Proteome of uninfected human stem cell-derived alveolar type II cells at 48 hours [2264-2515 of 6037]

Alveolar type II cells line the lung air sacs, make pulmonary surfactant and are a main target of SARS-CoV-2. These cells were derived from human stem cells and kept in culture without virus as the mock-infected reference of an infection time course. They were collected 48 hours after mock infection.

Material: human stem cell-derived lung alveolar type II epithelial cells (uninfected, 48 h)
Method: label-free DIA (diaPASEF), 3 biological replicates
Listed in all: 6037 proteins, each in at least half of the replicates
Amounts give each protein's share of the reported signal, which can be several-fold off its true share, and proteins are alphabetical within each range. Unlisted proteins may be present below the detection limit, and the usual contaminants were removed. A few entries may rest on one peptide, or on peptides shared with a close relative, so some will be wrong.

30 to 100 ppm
{"Symbol": "ACAA2", "Name": "3-ketoacyl-CoA thiolase, mitochondrial"}
{"Symbol": "ACO1", "Name": "Cytoplasmic aconitate hydratase"}
{"Symbol": "AGER", "Name": "Advanced glycosylation end product-specific receptor"}
{"Symbol": "AIMP1", "Name": "Aminoacyl tRNA synthase complex-interacting multifunctional protein 1"}
{"Symbol": "AKAP5", "Name": "A-kinase anchor protein 5"}
{"Symbol": "AKAP8", "Name": "A-kinase anchor protein 8"}
{"Symbol": "AKAP8L", "Name": "A-kinase anchor protein 8-like"}
{"Symbol": "ALPP", "Name": "Alkaline phosphatase, placental type"}
{"Symbol": "ANKFY1", "Name": "Rabankyrin-5"}
{"Symbol": "ANP32B", "Name": "Acidic leucine-rich nuclear phosphoprotein 32 family member B"}
{"Symbol": "AP1G2", "Name": "AP-1 complex subunit gamma-like 2"}
{"Symbol": "AQR", "Name": "RNA helicase aquarius"}
{"Symbol": "ARFGAP3", "Name": "ADP-ribosylation factor GTPase-activating protein 3"}
{"Symbol": "ARHGEF16", "Name": "Rho guanine nucleotide exchange factor 16"}
{"Symbol": "ARID1A", "Name": "AT-rich interactive domain-containing protein 1A"}
{"Symbol": "ARL1", "Name": "ADP-ribosylation factor-like protein 1"}
{"Symbol": "ATAD1", "Name": "Outer mitochondrial transmembrane helix translocase"}
{"Symbol": "ATAD3B", "Name": "ATPase family AAA domain-containing protein 3B"}
{"Symbol": "ATP1B3", "Name": "Sodium/potassium-transporting ATPase subunit beta-3"}
{"Symbol": "ATXN10", "Name": "Ataxin-10"}
{"Symbol": "BABAM2", "Name": "BRISC and BRCA1-A complex member 2"}
{"Symbol": "BAG3", "Name": "BAG family molecular chaperone regulator 3"}
{"Symbol": "BCAT1", "Name": "Branched-chain-amino-acid aminotransferase, cytosolic"}
{"Symbol": "BOLA2", "Name": "BolA-like protein 2"}
{"Symbol": "BRAF", "Name": "Serine/threonine-protein kinase B-raf"}
{"Symbol": "BST2", "Name": "Bone marrow stromal antigen 2"}
{"Symbol": "C12orf57", "Name": "Protein C10"}
{"Symbol": "C6orf120", "Name": "UPF0669 protein C6orf120"}
{"Symbol": "CASK", "Name": "Peripheral plasma membrane protein CASK"}
{"Symbol": "CASP7", "Name": "Caspase-7"}
{"Symbol": "CAVIN1", "Name": "Caveolae-associated protein 1"}
{"Symbol": "CAVIN2", "Name": "Caveolae-associated protein 2"}
{"Symbol": "CBR3", "Name": "Carbonyl reductase [NADPH] 3"}
{"Symbol": "CDH3", "Name": "Cadherin-3"}
{"Symbol": "CDIPT", "Name": "CDP-diacylglycerol--inositol 3-phosphatidyltransferase"}
{"Symbol": "CEACAM1", "Name": "Cell adhesion molecule CEACAM1"}
{"Symbol": "CELF2", "Name": "CUGBP Elav-like family member 2"}
{"Symbol": "CHD1L", "Name": "Chromodomain-helicase-DNA-binding protein 1-like"}
{"Symbol": "CHMP5", "Name": "Charged multivesicular body protein 5"}
{"Symbol": "CIAO1", "Name": "Probable cytosolic iron-sulfur protein assembly protein CIAO1"}
{"Symbol": "CISD2", "Name": "CDGSH iron-sulfur domain-containing protein 2"}
{"Symbol": "CNOT1", "Name": "CCR4-NOT transcription complex subunit 1"}
{"Symbol": "COL3A1", "Name": "Collagen alpha-1(III) chain"}
{"Symbol": "CORO1A", "Name": "Coronin-1A"}
{"Symbol": "CPD", "Name": "Carboxypeptidase D"}
{"Symbol": "CPNE3", "Name": "Copine-3"}
{"Symbol": "CRIP2", "Name": "Cysteine-rich protein 2"}
{"Symbol": "CRKL", "Name": "Crk-like protein"}
{"Symbol": "CRYZ", "Name": "Quinone oxidoreductase"}
{"Symbol": "CSDE1", "Name": "Cold shock domain-containing protein E1"}
{"Symbol": "CTBS", "Name": "Di-N-acetylchitobiase"}
{"Symbol": "D2HGDH", "Name": "D-2-hydroxyglutarate dehydrogenase, mitochondrial"}
{"Symbol": "DCAF13", "Name": "DDB1- and CUL4-associated factor 13"}
{"Symbol": "DCAF8", "Name": "DDB1- and CUL4-associated factor 8"}
{"Symbol": "DDX24", "Name": "ATP-dependent RNA helicase DDX24"}
{"Symbol": "DDX50", "Name": "ATP-dependent RNA helicase DDX50"}
{"Symbol": "DENR", "Name": "Density-regulated protein"}
{"Symbol": "DHCR7", "Name": "7-dehydrocholesterol reductase"}
{"Symbol": "DIP2B", "Name": "Disco-interacting protein 2 homolog B"}
{"Symbol": "DLC1", "Name": "Rho GTPase-activating protein 7"}
{"Symbol": "DMAC2", "Name": "Distal membrane-arm assembly complex protein 2"}
{"Symbol": "DMAC2L", "Name": "ATP synthase subunit s, mitochondrial"}
{"Symbol": "DNAJC19", "Name": "Mitochondrial import inner membrane translocase subunit TIM14"}
{"Symbol": "DNPEP", "Name": "Aspartyl aminopeptidase"}
{"Symbol": "DOCK6", "Name": "Dedicator of cytokinesis protein 6"}
{"Symbol": "DUSP3", "Name": "Dual specificity protein phosphatase 3"}
{"Symbol": "EIF1", "Name": "Eukaryotic translation initiation factor 1"}
{"Symbol": "EIF3B", "Name": "Eukaryotic translation initiation factor 3 subunit B"}
{"Symbol": "EIF3E", "Name": "Eukaryotic translation initiation factor 3 subunit E"}
{"Symbol": "EIF5B", "Name": "Eukaryotic translation initiation factor 5B"}
{"Symbol": "ELOA", "Name": "Elongin-A"}
{"Symbol": "ELOB", "Name": "Elongin-B"}
{"Symbol": "EPHX1", "Name": "Epoxide hydrolase 1"}
{"Symbol": "EPS15", "Name": "Epidermal growth factor receptor substrate 15"}
{"Symbol": "ERBB4", "Name": "Receptor tyrosine-protein kinase erbB-4"}
{"Symbol": "ERCC2", "Name": "General transcription and DNA repair factor IIH helicase subunit XPD"}
{"Symbol": "EXOC2", "Name": "Exocyst complex component 2"}
{"Symbol": "EXOSC6", "Name": "Exosome complex component MTR3"}
{"Symbol": "F3", "Name": "Tissue factor"}
{"Symbol": "FADS2", "Name": "Acyl-CoA 6-desaturase"}
{"Symbol": "FBLN1", "Name": "Fibulin-1"}
{"Symbol": "FEN1", "Name": "Flap endonuclease 1"}
{"Symbol": "FKBP4", "Name": "Peptidyl-prolyl cis-trans isomerase FKBP4"}
{"Symbol": "FKBP5", "Name": "Peptidyl-prolyl cis-trans isomerase FKBP5"}
{"Symbol": "FZD1", "Name": "Frizzled-1"}
{"Symbol": "G3BP2", "Name": "Ras GTPase-activating protein-binding protein 2"}
{"Symbol": "GAPVD1", "Name": "GTPase-activating protein and VPS9 domain-containing protein 1"}
{"Symbol": "GATC", "Name": "Glutamyl-tRNA(Gln) amidotransferase subunit C, mitochondrial"}
{"Symbol": "GDAP1", "Name": "Ganglioside-induced differentiation-associated protein 1"}
{"Symbol": "GDI1", "Name": "Rab GDP dissociation inhibitor alpha"}
{"Symbol": "GLRX5", "Name": "Glutaredoxin-related protein 5, mitochondrial"}
{"Symbol": "GNL1", "Name": "Guanine nucleotide-binding protein-like 1"}
{"Symbol": "GNL2", "Name": "Nucleolar GTP-binding protein 2"}
{"Symbol": "GPS1", "Name": "COP9 signalosome complex subunit 1"}
{"Symbol": "GRIPAP1", "Name": "GRIP1-associated protein 1"}
{"Symbol": "GTF3C4", "Name": "General transcription factor 3C polypeptide 4"}
{"Symbol": "GTPBP1", "Name": "GTP-binding protein 1"}
{"Symbol": "H6PD", "Name": "GDH/6PGL endoplasmic bifunctional protein"}
{"Symbol": "HGH1", "Name": "Protein HGH1 homolog"}
{"Symbol": "HGSNAT", "Name": "Heparan-alpha-glucosaminide N-acetyltransferase"}
{"Symbol": "HLA-B", "Name": "HLA class I histocompatibility antigen, B alpha chain"}
{"Symbol": "HS2ST1", "Name": "Heparan sulfate 2-O-sulfotransferase 1"}
{"Symbol": "IDE", "Name": "Insulin-degrading enzyme"}
{"Symbol": "IFITM3", "Name": "Interferon-induced transmembrane protein 3"}
{"Symbol": "IMPA2", "Name": "Inositol monophosphatase 2"}
{"Symbol": "IMPDH1", "Name": "Inosine-5'-monophosphate dehydrogenase 1"}
{"Symbol": "IRF2BPL", "Name": "Probable E3 ubiquitin-protein ligase IRF2BPL"}
{"Symbol": "ITGB5", "Name": "Integrin beta-5"}
{"Symbol": "KARS1", "Name": "Lysine--tRNA ligase"}
{"Symbol": "KDSR", "Name": "3-ketodihydrosphingosine reductase"}
{"Symbol": "KIAA2013", "Name": "Uncharacterized protein KIAA2013"}
{"Symbol": "L2HGDH", "Name": "L-2-hydroxyglutarate dehydrogenase, mitochondrial"}
{"Symbol": "LAMTOR5", "Name": "Ragulator complex protein LAMTOR5"}
{"Symbol": "LARS1", "Name": "Leucine--tRNA ligase, cytoplasmic"}
{"Symbol": "LDLR", "Name": "Low-density lipoprotein receptor"}
{"Symbol": "LIMCH1", "Name": "LIM and calponin homology domains-containing protein 1"}
{"Symbol": "LMCD1", "Name": "LIM and cysteine-rich domains protein 1"}
{"Symbol": "LPP", "Name": "Lipoma-preferred partner"}
{"Symbol": "LRBA", "Name": "Lipopolysaccharide-responsive and beige-like anchor protein"}
{"Symbol": "LRP1", "Name": "Prolow-density lipoprotein receptor-related protein 1"}
{"Symbol": "LRRC40", "Name": "Leucine-rich repeat-containing protein 40"}
{"Symbol": "LRRC57", "Name": "Leucine-rich repeat-containing protein 57"}
{"Symbol": "LSM14B", "Name": "Protein LSM14 homolog B"}
{"Symbol": "MAGI3", "Name": "Membrane-associated guanylate kinase, WW and PDZ domain-containing protein 3"}
{"Symbol": "MAP2", "Name": "Microtubule-associated protein 2"}
{"Symbol": "MAP2K2", "Name": "Dual specificity mitogen-activated protein kinase kinase 2"}
{"Symbol": "MAPK3", "Name": "Mitogen-activated protein kinase 3"}
{"Symbol": "MBLAC2", "Name": "Acyl-coenzyme A thioesterase MBLAC2"}
{"Symbol": "MCFD2", "Name": "Multiple coagulation factor deficiency protein 2"}
{"Symbol": "MECR", "Name": "Enoyl-[acyl-carrier-protein] reductase, mitochondrial"}
{"Symbol": "METTL26", "Name": "Methyltransferase-like 26"}
{"Symbol": "MFF", "Name": "Mitochondrial fission factor"}
{"Symbol": "MGAT1", "Name": "Alpha-1,3-mannosyl-glycoprotein 2-beta-N-acetylglucosaminyltransferase"}
{"Symbol": "MICU1", "Name": "Calcium uptake protein 1, mitochondrial"}
{"Symbol": "MICU2", "Name": "Calcium uptake protein 2, mitochondrial"}
{"Symbol": "MLF2", "Name": "Myeloid leukemia factor 2"}
{"Symbol": "MOB4", "Name": "MOB-like protein phocein"}
{"Symbol": "MRPL37", "Name": "Large ribosomal subunit protein mL37"}
{"Symbol": "MRPL55", "Name": "Large ribosomal subunit protein mL55"}
{"Symbol": "MRPL57", "Name": "Large ribosomal subunit protein mL63"}
{"Symbol": "MRPS10", "Name": "Small ribosomal subunit protein uS10m"}
{"Symbol": "MRPS12", "Name": "Small ribosomal subunit protein uS12m"}
{"Symbol": "MTARC2", "Name": "Mitochondrial amidoxime reducing component 2"}
{"Symbol": "MUCL1", "Name": "Mucin-like protein 1"}
{"Symbol": "MYO18A", "Name": "Unconventional myosin-XVIIIa"}
{"Symbol": "NAPG", "Name": "Gamma-soluble NSF attachment protein"}
{"Symbol": "NAT10", "Name": "RNA cytidine acetyltransferase"}
{"Symbol": "NBAS", "Name": "NBAS subunit of NRZ tethering complex"}
{"Symbol": "NENF", "Name": "Neudesin"}
{"Symbol": "NFIB", "Name": "Nuclear factor 1 B-type"}
{"Symbol": "NLN", "Name": "Neurolysin, mitochondrial"}
{"Symbol": "NLRX1", "Name": "NLR family member X1"}
{"Symbol": "NPC1", "Name": "NPC intracellular cholesterol transporter 1"}
{"Symbol": "NUBP2", "Name": "Cytosolic Fe-S cluster assembly factor NUBP2"}
{"Symbol": "NUBPL", "Name": "Iron-sulfur cluster transfer protein NUBPL"}
{"Symbol": "NUDT8", "Name": "Mitochondrial coenzyme A diphosphatase NUDT8"}
{"Symbol": "NUP58", "Name": "Nucleoporin p58/p45"}
{"Symbol": "OPA3", "Name": "Optic atrophy 3 protein"}
{"Symbol": "OSTM1", "Name": "Osteopetrosis-associated transmembrane protein 1"}
{"Symbol": "OVCA2", "Name": "Esterase OVCA2"}
{"Symbol": "PAFAH1B2", "Name": "Platelet-activating factor acetylhydrolase IB subunit alpha2"}
{"Symbol": "PALLD", "Name": "Palladin"}
{"Symbol": "PALS2", "Name": "Protein PALS2"}
{"Symbol": "PCNT", "Name": "Pericentrin"}
{"Symbol": "PFKL", "Name": "ATP-dependent 6-phosphofructokinase, liver type"}
{"Symbol": "PHF10", "Name": "PHD finger protein 10"}
{"Symbol": "PIK3R1", "Name": "Phosphatidylinositol 3-kinase regulatory subunit alpha"}
{"Symbol": "PIP4P1", "Name": "Type 1 phosphatidylinositol 4,5-bisphosphate 4-phosphatase"}
{"Symbol": "PLIN2", "Name": "Perilipin-2"}
{"Symbol": "PNP", "Name": "Purine nucleoside phosphorylase"}
{"Symbol": "POLG2", "Name": "DNA polymerase subunit gamma-2"}
{"Symbol": "POLR1D", "Name": "DNA-directed RNA polymerases I and III subunit RPAC2"}
{"Symbol": "PPME1", "Name": "Protein phosphatase methylesterase 1"}
{"Symbol": "PPP1R12A", "Name": "Protein phosphatase 1 regulatory subunit 12A"}
{"Symbol": "PPP4R1", "Name": "Serine/threonine-protein phosphatase 4 regulatory subunit 1"}
{"Symbol": "PPP4R4", "Name": "Serine/threonine-protein phosphatase 4 regulatory subunit 4"}
{"Symbol": "PRKAB1", "Name": "5'-AMP-activated protein kinase subunit beta-1"}
{"Symbol": "PRKAG1", "Name": "5'-AMP-activated protein kinase subunit gamma-1"}
{"Symbol": "PSMD10", "Name": "26S proteasome non-ATPase regulatory subunit 10"}
{"Symbol": "PSPH", "Name": "Phosphoserine phosphatase"}
{"Symbol": "PTRH2", "Name": "Peptidyl-tRNA hydrolase 2, mitochondrial"}
{"Symbol": "PXDN", "Name": "Peroxidasin homolog"}
{"Symbol": "QKI", "Name": "KH domain-containing RNA-binding protein QKI"}
{"Symbol": "RAB24", "Name": "Ras-related protein Rab-24"}
{"Symbol": "RAB27B", "Name": "Ras-related protein Rab-27B"}
{"Symbol": "RAB3D", "Name": "Ras-related protein Rab-3D"}
{"Symbol": "RABL3", "Name": "Rab-like protein 3"}
{"Symbol": "RAC3", "Name": "Ras-related C3 botulinum toxin substrate 3"}
{"Symbol": "RBBP7", "Name": "Histone-binding protein RBBP7"}
{"Symbol": "RBM25", "Name": "RNA-binding protein 25"}
{"Symbol": "RBM34", "Name": "RNA-binding protein 34"}
{"Symbol": "REXO2", "Name": "Oligoribonuclease, mitochondrial"}
{"Symbol": "RPF2", "Name": "Ribosome production factor 2 homolog"}
{"Symbol": "RPS15A", "Name": "Small ribosomal subunit protein uS8"}
{"Symbol": "RPS23", "Name": "Small ribosomal subunit protein uS12"}
{"Symbol": "RPS4Y1", "Name": "Small ribosomal subunit protein eS4, Y isoform 1"}
{"Symbol": "RRAS", "Name": "Ras-related protein R-Ras"}
{"Symbol": "S100P", "Name": "Protein S100-P"}
{"Symbol": "SAE1", "Name": "SUMO-activating enzyme subunit 1"}
{"Symbol": "SARS1", "Name": "Serine--tRNA ligase, cytoplasmic"}
{"Symbol": "SART1", "Name": "U4/U6.U5 tri-snRNP-associated protein 1"}
{"Symbol": "SART3", "Name": "Spliceosome associated factor 3, U4/U6 recycling protein"}
{"Symbol": "SCARB1", "Name": "Scavenger receptor class B member 1"}
{"Symbol": "SEC61G", "Name": "Protein transport protein Sec61 subunit gamma"}
{"Symbol": "SF3B6", "Name": "Splicing factor 3B subunit 6"}
{"Symbol": "SKIC3", "Name": "Superkiller complex protein 3"}
{"Symbol": "SLC17A5", "Name": "Sialin"}
{"Symbol": "SLC2A1", "Name": "Solute carrier family 2, facilitated glucose transporter member 1"}
{"Symbol": "SLC2A13", "Name": "Proton myo-inositol cotransporter"}
{"Symbol": "SLC37A4", "Name": "Glucose-6-phosphate exchanger SLC37A4"}
{"Symbol": "SNRPA", "Name": "U1 small nuclear ribonucleoprotein A"}
{"Symbol": "SNX17", "Name": "Sorting nexin-17"}
{"Symbol": "SORT1", "Name": "Sortilin"}
{"Symbol": "SPG21", "Name": "Maspardin"}
{"Symbol": "SPPL2A", "Name": "Signal peptide peptidase-like 2A"}
{"Symbol": "SPR", "Name": "Sepiapterin reductase"}
{"Symbol": "SPRYD7", "Name": "SPRY domain-containing protein 7"}
{"Symbol": "SRP54", "Name": "Signal recognition particle subunit SRP54"}
{"Symbol": "SRP72", "Name": "Signal recognition particle subunit SRP72"}
{"Symbol": "STT3B", "Name": "Dolichyl-diphosphooligosaccharide--protein glycosyltransferase subunit STT3B"}
{"Symbol": "SYPL1", "Name": "Synaptophysin-like protein 1"}
{"Symbol": "TACC2", "Name": "Transforming acidic coiled-coil-containing protein 2"}
{"Symbol": "TBCC", "Name": "Tubulin-specific chaperone C"}
{"Symbol": "THEM6", "Name": "Protein THEM6"}
{"Symbol": "THOC2", "Name": "THO complex subunit 2"}
{"Symbol": "THOP1", "Name": "Thimet oligopeptidase"}
{"Symbol": "TIGAR", "Name": "Fructose-2,6-bisphosphatase TIGAR"}
{"Symbol": "TIMM10B", "Name": "Mitochondrial import inner membrane translocase subunit Tim10 B"}
{"Symbol": "TM7SF2", "Name": "Delta(14)-sterol reductase TM7SF2"}
{"Symbol": "TMEM192", "Name": "Transmembrane protein 192"}
{"Symbol": "TNPO1", "Name": "Transportin-1"}
{"Symbol": "TPP2", "Name": "Tripeptidyl-peptidase 2"}
{"Symbol": "TRIP4", "Name": "Activating signal cointegrator 1"}
{"Symbol": "TRIR", "Name": "Telomerase RNA component interacting RNase"}
{"Symbol": "TSG101", "Name": "Tumor susceptibility gene 101 protein"}
{"Symbol": "TTN", "Name": "Titin"}
{"Symbol": "TUBGCP3", "Name": "Gamma-tubulin complex component 3"}
{"Symbol": "TWF1", "Name": "Twinfilin-1"}
{"Symbol": "UBE2D1", "Name": "Ubiquitin-conjugating enzyme E2 D1"}
{"Symbol": "UBL4A", "Name": "Ubiquitin-like protein 4A"}
{"Symbol": "UFM1", "Name": "Ubiquitin-fold modifier 1"}
{"Symbol": "UFSP2", "Name": "Ufm1-specific protease 2"}
{"Symbol": "USE1", "Name": "Vesicle transport protein USE1"}
{"Symbol": "USF1", "Name": "Upstream stimulatory factor 1"}
{"Symbol": "VPS29", "Name": "Vacuolar protein sorting-associated protein 29"}
{"Symbol": "VTI1A", "Name": "Vesicle transport through interaction with t-SNAREs homolog 1A"}
{"Symbol": "WASHC5", "Name": "WASH complex subunit 5"}
{"Symbol": "WBP11", "Name": "WW domain-binding protein 11"}
{"Symbol": "WDR12", "Name": "Ribosome biogenesis protein WDR12"}
{"Symbol": "ZNF706", "Name": "Zinc finger protein 706"}
{"Symbol": "ZW10", "Name": "Centromere/kinetochore protein zw10 homolog"}
{"Symbol": "ZYX", "Name": "Zyxin"}